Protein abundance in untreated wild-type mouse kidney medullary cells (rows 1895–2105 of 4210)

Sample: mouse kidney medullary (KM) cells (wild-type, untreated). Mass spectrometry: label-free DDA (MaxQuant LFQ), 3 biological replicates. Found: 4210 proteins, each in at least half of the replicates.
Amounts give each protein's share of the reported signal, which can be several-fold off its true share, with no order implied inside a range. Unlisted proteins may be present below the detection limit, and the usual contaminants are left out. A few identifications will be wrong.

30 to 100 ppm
• Aco1
• Acot8
• Akap1
• Arfgef2
• Arl3
• Atl2
• Atp5me
• Atp6v0a1
• Ccdc47
• Ccn1
• Ccnt1
• Cd151
• Cdk6
• Cdkn2a
• Cdkn2aip
• Cdkn2aipnl
• Cggbp1
• Chchd5
• Chlsn
• Cluh
• Cmpk1
• Cmtr1
• Col18a1
• Cops8
• Csrp1
• Ctdp1
• Cttnbp2nl
• Cwf19l1
• Dcaf8
• Ddx3y
• Dhx38
• Dimt1
• Dnajb1
• Dpf2
• Dus3l
• Dynlrb1
• Edc3
• Efl1
• Eif2b3
• Emc1
• Eny2
• Epha2
• Eps15l1
• Exosc3
• Fam162a
• Fcho2
• Fhl1
• Fhl3
• Fis1
• Gak
• Galk1
• Gfer
• Gid8
• Glyr1
• Gm21992
• Gnaq
• Gnl2
• Gtf2f1
• Gtf3c2
• H2bu2/H2bc26
• Hdac6
• Hells
• Hip1
• Hspbp1
• Htra1
• Htra2
• Hypk
• Idh1
• Igbp1
• Igf2bp1
• IntS13
• Ipo9
• Iscu
• Itgb4
• Iws1
• Jund
• Kdm1a
• Klc1
• Lamtor1
• Lmo7
• Lrrfip2
• Lsm12
• Lss
• Lypla1
• Macf1
• Mad2l1
• Mat2b
• Mcat
• Mdc1
• Mettl16
• Mob1a/Mob1b
• Mob4
• Mpp1
• Mri1
• Mrpl19
• Mrpl24
• Mrpl41
• Mrpl53
• Mrps23
• Mrps25
• Mrps26
• Mrps6
• Mrps7
• Mtch2
• Nans
• Ncapg
• Ndufa5
• Ndufb9
• Nol9
• Nup43
• Obsl1
• Osbpl11
• Osbpl9
• Palm3
• Parp3
• Parva
• Pax8
• Pclaf
• Pcm1
• Pdcl3
• Pdlim2
• Pex6
• Pfdn6
• Pgm2
• Pip4k2c
• Pisd
• Plbd2
• Plekhg3
• Plod1
• Pnp
• Pofut1
• Polb
• Polr1b
• Polr2j
• Ppfia1
• Ppp2r5d
• Ppp4c
• Ppp4r3a
• Ppp6r3
• Pqbp1
• Prpf38b
• Ptcd3
• Pttg1ip
• Pum1
• Pycr3
• Rad51
• Rbbp6
• Rbm12
• Rdh11
• Rdh13
• Reep5
• Rela
• Rexo2
• Rpa3
• Rpf2
• Rpia
• Rragc
• Rrp7a
• Rrp8
• Rsf1
• RtcA
• S100a4
• Scyl1
• Sdf2l1
• Sec61a1/Sec61a2
• Selenof
• Sephs1
• Septin8
• Sh3bgrl3
• Shmt1
• Shoc2
• Slc25a12
• Slc7a1
• Sntb2
• Spcs2
• Sptlc2
• Srp14
• Stag1
• Strbp
• Strn3
• Strn4
• Stx7
• Stxbp3
• Sumo3
• Surf6
• Tfg
• Thoc7
• Tk1
• Tmed9
• Tmem11
• Trim56
• Trip11
• Trrap
• Ttc9c
• Tubg1/Tubg2
• Txndc17
• Ube2g2
• Ube2z
• Ube3c
• Ubqln4
• Ufd1
• Ugp2
• Uqcc2
• Urb2
• Usp19
• Vwa5a
• Wdr77
• Wipi2
• Wtap
• Zfpl1
• Zranb2